UBXN8 (UBX domain-containing protein 8), Homo sapiens

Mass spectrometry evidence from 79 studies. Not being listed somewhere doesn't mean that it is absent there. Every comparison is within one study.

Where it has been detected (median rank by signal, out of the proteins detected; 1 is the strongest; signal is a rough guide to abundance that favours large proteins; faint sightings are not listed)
- RD cells  rank 810 of 5100 (1 study)
- HSMM-C3 cells  rank 1700 of 4100 (1 study)
- SW620 cells  rank 2900 of 6800 (1 study)
- KM12SM cells  rank 3100 of 6700 (1 study)
- HCT116 cells  rank 4300 of 11000 (1 study)
- Huh7 cells (Homo sapiens with Severe acute respiratory syndrome coronavirus 2)  rank 3700 of 7600 (1 study)
- hepatocytes  rank 3300 of 5200 (2 studies, 2900 to 3600)
- MDA-MB-468 cells  rank 4800 of 11000 (1 study)
- 293T cells  rank 4100 of 7600 (1 study)
- HEK293T cells  rank 3700 of 6300 (3 studies, 3100 to 4700)
- 293T cells (Homo sapiens with Severe acute respiratory syndrome coronavirus 2)  rank 4100 of 7600 (1 study)
- induced neurons  rank 4100 of 7600 (1 study)
- A549-ACE2 cells  rank 3600 of 5700 (1 study)
- liver  rank 3800 of 6200 (2 studies, 2900 to 4700)
- LS180 cells  rank 5300 of 11000 (1 study)
- OVCAR-8 cells  rank 4200 of 6600 (1 study)
- GP2d cells  rank 4400 of 6700 (1 study)
- mesenchymal stem cells  rank 4300 of 6300 (1 study)
- pericytes (Homo sapiens with Severe acute respiratory syndrome coronavirus 2)  rank 4400 of 6500 (1 study)
- T-REx-293 cells  rank 5200 of 8900 (1 study)
- THP-1 cells  rank 4600 of 7100 (1 study)
- pericytes (Homo sapiens with Human immunodeficiency virus 1 with Severe acute respiratory syndrome coronavirus 2)  rank 4500 of 6500 (1 study)
- cultured breast cell line  rank 4800 of 6900 (1 study)
- MCF10A cells  rank 4900 of 7200 (3 studies, 2700 to 6300)
- COR-L24 cells  rank 5400 of 8500 (1 study)
- HEK293 cells  rank 5600 of 9100 (4 studies, 3500 to 6300)
- Huh7 cells  rank 5500 of 8700 (4 studies, 3600 to 6300)
- Flp-In 293 cells  rank 5200 of 7700 (1 study)
- SK-MEL-28 cells  rank 6100 of 11000 (1 study)
- HepG2 cells  rank 5200 of 7700 (2 studies, 5000 to 5500)
- HT-1080 cells  rank 5700 of 8900 (1 study)
- NCI-H929 cells  rank 5600 of 8500 (1 study)
- 1321N1 cells  rank 6500 of 11000 (1 study)

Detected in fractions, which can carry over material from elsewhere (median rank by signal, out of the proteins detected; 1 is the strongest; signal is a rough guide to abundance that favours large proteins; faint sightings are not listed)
- HEK293T cells, REEP5-positive ER membrane vesicles  rank 370 of 3700 (1 study)

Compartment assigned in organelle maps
- endoplasmic reticulum  HEK293 cells, A549 cells
- nuclear outer membrane-endoplasmic reticulum membrane network  HEK293 cells

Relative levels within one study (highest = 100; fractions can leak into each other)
- BT-549 cells 100, HCC2157 cells 69, SUM185PE cells 60, MDA-MB-468 cells 41, down to HCC1937 cells 24
- Jurkat cells 100, TANOUE cells 72, SEM cells 70, P30-OHKUBO cells 69, down to RPMI-8402 cells 17
- fractions of HEK293T cells: REEP5-positive ER membrane vesicles 100, microsomes 13, whole 5
- fractions of HEK293T cells: SEC61b-positive ER membrane vesicles 100, microsomes 14, whole 4

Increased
- human A375 melanoma cells; CR-1-31-B (10 nM, 36 h) vs DMSO: quantified only in A375 CR-1-31-B (n=4)
- human BEAS-2B bronchial epithelial cells; 5 µM CdCl2 (24 h) vs untreated: quantified only in 5 µM Cd (n=6)
- cultured human cells (FamC set); Torin plus ATR inhibitor vs Torin alone: 1.3x (n=4)
- human HCT116 colorectal cancer cells; BRG1 knockout after 8 months vs early time point: 1.4x (n=2)
- human HCT116 cells; indisulam (24 h) vs DMSO: 4x (n=6)
- human HEK293 Flp-In T-REx cells with tetracycline-induced KRAS-APEX2 fusion; KRAS G13D vs wild-type KRAS expression: 1.5x (n=3)
- human Flp-In T-REx HEK293 cells inducibly expressing V5-FLAG-tagged GCase or empty vector; E326K GCase overexpression vs empty vector: 1.5x (n=2)
- human Flp-In T-REx HEK293 cells inducibly expressing V5-FLAG-tagged GCase or empty vector; L444P GCase overexpression vs empty vector: 1.8x (n=2)
- human HEK-293 cells with a doxycycline-inducible GFP-TDP-43 wild type transgene; doxycycline induction of GFP-TDP-43 wild type vs uninduced: 1.5x (n=4)
- human HEK293 cells; MFN2-FLAG re-expression vs MFN2 knockout: 1.5x (n=5)
- human HEK293T cells; chronic heat stress 39 °C for 1 day vs 37 °C, wild type: 2.4x (n=3)
- human HEK293T cells; chronic heat stress 39 °C for 4 days vs 37 °C, wild type: 2.3x (n=3)
- human HEK293T cells; chronic heat stress 39 °C for 4 days vs 37 °C, Hsp90α knockout: 1.7x (n=3)
- human HEK293T cells; miR-34a vs negative control siRNA: 1.4x (n=5)
- human HEK293T cells; MARCHF6 knockout vs non-targeting control: 1.4x (n=3)
- human iPSC-derived cells carrying doxycycline-inducible NGN2, cultured feeder-free; day 7 of neuronal induction vs undifferentiated iPSCs: 11x (n=3)
- human iPSC-derived cells carrying doxycycline-inducible NGN2, cultured feeder-free; day 14 of neuronal induction vs undifferentiated iPSCs: 2.2x (n=3)
- human PSN1 pancreatic cancer cells; JNJ-64619178 plus indisulam (96 h) vs DMSO: 1.6x (n=8)
- human induced pluripotent stem cell-derived retinal pigment epithelium monolayers; 12 h after enzymatic dissociation vs undissociated monolayer: 1.6x (n=3)
- human induced pluripotent stem cell-derived retinal pigment epithelium monolayers; 48 h after enzymatic dissociation vs undissociated monolayer: 1.5x (n=3)
- in vitro differentiated human SGBS adipocytes; rosiglitazone vs DMSO (8 days): 1.9x (n=3)
- human SH-SY5Y neuroblastoma cells; differentiation for 10 days vs undifferentiated, wild type: 1.6x (n=3)
- PMA-differentiated human THP-1 macrophages; MVA infection (12 h) vs mock-infected (12 h): 1.4x (n=2)
- PMA-differentiated human THP-1 macrophages; MVA infection with cytosine arabinoside (12 h) vs mock-infected (12 h): 1.5x (n=2)
- human U251 glioblastoma cells under continuous temozolomide treatment; temozolomide for 21 days vs untreated: 1.8x (n=5)
- human UM-Chor1 chordoma cells expressing Cas9; TBXT-inhibiting DARPin D4 vs control DARPin E3_5, both with IGFBP3 knockout: 2x (n=3)

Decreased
- cultured human cells (FamC set); Torin vs DMSO: 1.5x (n=4)
- FACS-sorted erythroid cells from in vitro differentiation of human CD34+ hematopoietic stem and progenitor cells; polychromatophilic stage vs late basophilic stage: 1.6x (n=4)
- human HEK293 cells; COX6B1 knockout vs wild type: 1.5x (n=3)
- human HEK293T cells; DMAC1 knockout vs wild type: quantified only in wild type (n=3)
- human HEK293T cells; NDUFAF1 knockout vs wild type: 1.7x (n=3)
- human Hs578T breast cancer cells; CD44 siRNA knockdown vs control: 1.5x (n=3)
- human HT29 colorectal cancer cells; PHD2 and GSTP1 double knockout vs control: 1.6x (n=3)
- human hiPSC-derived Ngn2-induced neurons vs human hiPSCs; Ngn2-induced neurons (18 days) vs hiPSCs: 4.2x (n=2)
- human KOLF2.1J iPSCs differentiated into neurons in culture; day 3 of neuronal differentiation vs undifferentiated iPSCs: 1.8x (n=5)
- human KOLF2.1J iPSCs differentiated into neurons in culture; day 7 of neuronal differentiation vs undifferentiated iPSCs: 7.6x (n=5)
- human KOLF2.1J iPSCs differentiated into neurons in culture; day 10 of neuronal differentiation vs undifferentiated iPSCs: 7x (n=5)
- human KOLF2.1J iPSCs differentiated into neurons in culture; day 14 of neuronal differentiation vs undifferentiated iPSCs: 6.3x (n=5)
- human KOLF2.1J iPSCs differentiated into neurons in culture; day 21 of neuronal differentiation vs undifferentiated iPSCs: 5.5x (n=5)
- immortalized human KM155C25 skeletal muscle satellite cells; differentiation day 1 (24 h) vs proliferating myoblasts (day -1): 1.5x (n=3)
- immortalized human KM155C25 skeletal muscle satellite cells; differentiation day 2 (48 h) vs proliferating myoblasts (day -1): 1.7x (n=3)
- immortalized human KM155C25 skeletal muscle satellite cells; differentiation day 3 (72 h) vs proliferating myoblasts (day -1): 1.8x (n=3)
- immortalized human KM155C25 skeletal muscle satellite cells; differentiation day 4 (96 h) vs proliferating myoblasts (day -1): 1.9x (n=3)
- early-stage non-small cell lung cancer tumours; large cell neuroendocrine carcinoma vs adenocarcinoma: 1.4x (n=10)
- human NCI-H2030 lung cancer cells; CDS2 knockout vs control sgRNA: 2.3x (n=4)
- human PANC-1 pancreatic cancer cells; RMC-7977 (168 h) vs DMSO: 1.9x (n=3)
- human PaTu-8988T pancreatic cancer cells; 5 uM brequinar (24 h) vs DMSO: 1.4x (n=3)
- human SH-SY5Y neuroblastoma cells; differentiated vs undifferentiated, wild type: 6.5x (n=3)
- human SK-N-BE2 neuroblastoma cells expressing Cas9; MPP8 knockout vs non-targeting control: quantified only in NTC control (n=3)
- human naive pluripotent stem cells differentiated in 2D culture toward trophectoderm; 2% DMSO vs N2B27 medium without DMSO: 1.6x

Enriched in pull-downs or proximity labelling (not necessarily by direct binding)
- anti-V5 pull-downs from human A549 cells expressing doxycycline-induced V5-tagged proteins; V5-MX2 pull-down vs V5-EGFP pull-down, both after IFNα: quantified only in MX2 IFN (n=3)
- anti-FLAG pull-downs from human HaCaT keratinocytes expressing FLAG-tagged dengue virus envelope protein; E273T envelope pull-down vs control pull-down: quantified only in HaCaT E273T (n=3)
- streptavidin pull-downs of biotinylated AviTag-ubiquitin from human HEK293T cells co-expressing HA-BirA fusions; BirA-TRIM2 wild type vs BirA alone, no proteasome inhibitor: 2.2x (n=2)
- anti-FLAG pull-downs from human Huh7 cells expressing FLAG-tagged dengue virus envelope protein; wild-type envelope pull-down vs control pull-down: quantified only in Huh7 WT E (n=3)
- anti-FLAG pull-downs from human Huh7 cells expressing FLAG-tagged dengue virus envelope protein; E273T envelope pull-down vs control pull-down: quantified only in Huh7 E273T (n=3)
- anti-HA pull-downs from human Huh7.5 hepatoma cells; HA-tagged VCP pull-down vs empty-vector control pull-down, mock-infected: quantified only in VCP mock (n=5)
- BioID proximity-labelled proteins from human T-REx HEK293 cells; NS4A BioID vs negative control: 18x (n=4)
- BioID proximity-labelled proteins from human T-REx HEK293 cells; NS4B BioID vs negative control: 7.5x (n=4)
- APEX2 proximity-labelling streptavidin pull-downs from human U2OS Flp-In T-REx cells expressing mitochondria-anchored FRB-FIS1; APEX2-ULK1-K46I vs APEX2 alone, both tethered to mitochondria: 2.9x (n=3)

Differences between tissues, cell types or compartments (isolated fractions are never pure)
- human HEK293T cells expressing cleavable epitope-tagged REEP5; microsomes vs cell lysate: 2.5x higher (n=3)
- Homo sapiens; liver sinusoidal endothelial cells vs hepatocytes: quantified only in Hepatocytes (n=3)